**Ilk (Scaffold protein ILK), Rattus norvegicus [Q99J82]**

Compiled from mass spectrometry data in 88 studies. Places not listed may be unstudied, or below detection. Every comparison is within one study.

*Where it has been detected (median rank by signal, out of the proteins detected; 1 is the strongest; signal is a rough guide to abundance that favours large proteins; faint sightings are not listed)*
- glomerulus	no. 380 of 6200 (1 study)
- lung	no. 350 of 5100 (3 studies, 280 to 400)
- colon	no. 250 of 1800 (1 study)
- heart ventricle	no. 350 of 2100 (1 study)
- cardiomyocyte-neuron co-culture	no. 390 of 2500 (1 study)
- left ventricle	no. 580 of 5400 (1 study)
- neurointermediate lobe of pituitary	no. 700 of 7400 (2 studies, 630 to 770)
- biotube graft	no. 340 of 1600 (1 study)
- heart left ventricle	no. 490 of 3300 (4 studies, 320 to 870)
- spleen	no. 440 of 2600 (1 study)
- kidney tubules	no. 700 of 5900 (1 study)
- C6 cells	no. 340 of 1300 (1 study)
- right atrium	no. 710 of 5700 (1 study)
- right ventricle	no. 540 of 3200 (2 studies, 530 to 550)
- left atrium	no. 740 of 5600 (1 study)
- prostate	no. 640 of 3900 (1 study)
- heart	no. 580 of 3100 (12 studies, middle half 530 to 650)
- bone marrow mesenchymal stromal cells	no. 920 of 7300 (1 study)
- cardiomyocytes	no. 740 of 3500 (4 studies, 340 to 890)
- NR8383 macrophages	no. 460 of 1300 (1 study)
- astrocytes	no. 600 of 2200 (2 studies, 490 to 720)
- cardiac fibroblasts	no. 710 of 2800 (1 study)
- NR8383 cells	no. 930 of 3700 (2 studies, 510 to 1300)
- kidney	no. 840 of 2900 (5 studies, 710 to 1000)
- ovary	no. 820 of 2400 (1 study)
- Sertoli cells	no. 1100 of 4400 (1 study)
- blood	no. 660 of 1400 (1 study)
- oligodendrocyte precursor cells	no. 1100 of 3400 (1 study)
- primitive heart tube	no. 1600 of 7100 (1 study)
- cultured neuronal cells	no. 1700 of 6300 (1 study)
- liver	no. 1200 of 3300 (13 studies, middle half 960 to 1200)
- INS-1E cells	no. 2200 of 10000 (1 study)
- R28 cells	no. 1400 of 4200 (1 study)
- cochlea	no. 1000 of 2000 (1 study)
- skeletal muscle	no. 1200 of 2600 (2 studies, 970 to 1300)
- spinal cord	no. 1700 of 5500 (4 studies, 620 to 2600)
- thymus	no. 1500 of 3800 (1 study)
- muscle	no. 930 of 1400 (1 study)
- INS-1 832/13 cells	no. 1400 of 3200 (1 study)
- submandibular gland	no. 1700 of 4700 (1 study)
- PC12 cells	no. 1300 of 2700 (2 studies, 690 to 2000)
- lateral septum	no. 1600 of 3800 (1 study)
- primary hepatocytes	no. 1200 of 2200 (1 study)
- INS-1 cells	no. 1900 of 5000 (1 study)
- medial prefrontal cortex	no. 1900 of 4500 (1 study)
- heart primordium	no. 2400 of 7200 (1 study)
- trigeminal ganglion	no. 2200 of 4800 (1 study)
- atrial cardiomyocytes	no. 2200 of 4400 (1 study)
- brain	no. 1800 of 2800 (2 studies, 1800 to 1900)
- testis	no. 1900 of 3000 (4 studies, 1500 to 2700)
- frontal cortex	no. 2700 of 5800 (2 studies, 2100 to 3300)
- hippocampus	no. 2900 of 5600 (5 studies, 1800 to 3600)
- cerebellar white matter	no. 2800 of 4900 (1 study)
- RCS cells	no. 2300 of 3400 (1 study)
- cortical neurons	no. 2800 of 4700 (1 study)
- cerebellum molecular layer	no. 3000 of 5100 (1 study)
- medial amygdala	no. 2900 of 4500 (1 study)
- nucleus accumbens	no. 3400 of 5900 (2 studies, 2500 to 4300)

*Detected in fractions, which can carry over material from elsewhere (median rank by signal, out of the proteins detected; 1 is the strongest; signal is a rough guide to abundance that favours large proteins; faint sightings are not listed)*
- L6 myoblasts, membranes	no. 920 of 6200 (1 study)
- INS-1E cells, cytoplasm	no. 1200 of 6800 (1 study)

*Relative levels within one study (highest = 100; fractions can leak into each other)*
- lung 100, spleen 52, heart 41, kidney 39, down to brain 7
- lung 100, kidney 43, skeletal muscle 21, testis 9
- fractions of INS-1E cells: cytoplasm 100, whole 47, membranes 6, nucleus 5

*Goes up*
- 7-day myotubes vs undifferentiated myoblasts — membrane-enriched fraction of rat L6 myoblast cell line differentiated into myotubes — 1.3× (n=3)
- morphine (10 mg/kg daily, 10 days) vs saline control — liver microsomal fraction of adult male Wistar rats — 1.8× (n=3)

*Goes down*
- angiotumoroid (tumor cells plus microvascular fragments) vs microvascular fragment spheroid — angiotumoroids of primary rat breast tumor cells co-cultured with adipose-derived microvascular fragments in low-attachment culture vs spheroids of rat adipose-derived microvascular fragments grown in low-attachment culture — 1.8× (n=4)
- TNBS-induced ulcerative colitis vs untreated control — colon tissue of rats — 1.7× (n=3)

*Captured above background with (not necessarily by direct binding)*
- AKAP2 immunoprecipitation vs control IgG — anti-AKAP2 immunoprecipitations from primary rat cardiac fibroblasts — quantified only in AKAP2 IP (n=3)

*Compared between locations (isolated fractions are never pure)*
- defect callus with scaffold vs contralateral bone, diabetic rats, 21 days — femoral bone tissue of rats — 1.4× lower (n=4)
- cytoplasm vs total lysate — Rattus norvegicus INS-1E cells — 1.7× higher (n=3)
- membrane fraction vs total lysate — Rattus norvegicus INS-1E cells — 9.6× lower (n=3)
- nucleus vs total lysate — Rattus norvegicus INS-1E cells — 8.2× lower (n=3)
- kidney vs lung — Rattus norvegicus — 2.3× lower (n=8, technical repeats)
- kidney vs liver — Rattus norvegicus — 1.7× higher (n=3)
- tubules vs glomeruli, after ex vivo perifusion — Rattus norvegicus — 2.2× lower (n=3)
- liver vs brain — Rattus norvegicus — 2.4× higher (n=8, technical repeats)
- lung vs kidney — Rattus norvegicus — 2.2× higher (n=4)
- right atrium vs right ventricle — heart tissue of rats — 1.6× lower (n=3)
- skeletal muscle vs heart — Rattus norvegicus — 2.3× lower (n=8, technical repeats)
- leg muscle vs kidney — Rattus norvegicus — 1.9× lower (n=4)
- testis vs liver, both fresh frozen — Rattus norvegicus — 1.7× lower (n=4)
- testis vs kidney — Rattus norvegicus — 4.5× lower (n=4)